# A0A1D5R147 (Pyruvate kinase) in Macaca mulatta

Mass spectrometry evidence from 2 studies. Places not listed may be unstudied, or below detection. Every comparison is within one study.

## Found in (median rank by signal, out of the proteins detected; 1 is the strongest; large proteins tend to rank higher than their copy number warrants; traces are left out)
  seminal plasma	rank 530 of 1600 (1 study)

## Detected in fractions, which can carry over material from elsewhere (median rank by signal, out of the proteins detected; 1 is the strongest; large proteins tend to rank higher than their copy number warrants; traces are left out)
  lens nucleus, water-insoluble fraction	rank 49 of 270 (1 study)
  lens nucleus, water-soluble fraction	rank 48 of 180 (1 study)